## At1g30680 (Twinkle homolog protein, chloroplastic/mitochondrial), Arabidopsis thaliana [B5X582]

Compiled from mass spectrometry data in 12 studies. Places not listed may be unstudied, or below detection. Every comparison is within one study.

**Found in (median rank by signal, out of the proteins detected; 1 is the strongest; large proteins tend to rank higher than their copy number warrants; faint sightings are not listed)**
cultured cells	no. 1600 of 3500 (1 study)
cell suspension culture	no. 2800 of 4800 (1 study)
seedling	no. 3500 of 6000 (4 studies, 2500 to 4200)
whole plant	no. 4900 of 8300 (2 studies, 3400 to 6400)

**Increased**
leaves of mature rosette of Arabidopsis thaliana; ciaf1-1 mutant vs wild type Col-0: 1.3-fold (n=2)
seeds of Arabidopsis thaliana accession Col-0; imbibed (48 h) vs freshly harvested seeds, polysomal fraction: 11-fold (n=3)
seedlings of Arabidopsis thaliana Col-0; gun1-101 clpc1 double mutant (20 days) vs wild type (11 days): quantified only in gun1 clpc1 double (n=3)

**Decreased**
seeds of Arabidopsis thaliana accession Cvi-0 vs seeds of Arabidopsis thaliana accession Col-0; Cvi-0 vs Col-0, imbibed seeds, monosomal fraction: 3.2-fold (n=3)
seeds of Arabidopsis thaliana accession Cvi-0 vs seeds of Arabidopsis thaliana accession Col-0; Cvi-0 vs Col-0, imbibed seeds, polysomal fraction: 4.8-fold (n=3)
Arabidopsis thaliana Col-0 plants; nitrogen starvation vs control with nitrogen: 9.9-fold (n=4)
Arabidopsis thaliana plants; carbon starvation vs control with carbon, in atg5 knockout: quantified only in atg5 control (n=4)
Arabidopsis thaliana plants; nitrogen starvation vs control with nitrogen, in atg5 knockout: 16-fold (n=4)
Arabidopsis thaliana plants; nitrogen starvation vs control with nitrogen, in atg7 knockout: 6.2-fold (n=4)

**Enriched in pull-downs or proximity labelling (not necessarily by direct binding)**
anti-HA pull-downs from mitochondria purified from Arabidopsis thaliana; mtIF3-HA pull-down vs wild-type control pull-down: 17-fold (n=2)